Title: ALG10, Dol-P-Glc:Glc(2)Man(9)GlcNAc(2)-PP-Dol alpha-1,2-glucosyltransferase in Sus scrofa [A0A8D0XNP1]

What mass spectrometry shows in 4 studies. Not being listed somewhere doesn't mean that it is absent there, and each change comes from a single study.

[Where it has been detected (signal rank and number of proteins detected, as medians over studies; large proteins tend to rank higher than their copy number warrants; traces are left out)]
- pancreas: rank 2700 of 6500 (2 studies, 1800 to 3500)
- pituitary gland: rank 3200 of 6400 (1 study)
- anterior pituitary cells: rank 3800 of 6400 (1 study)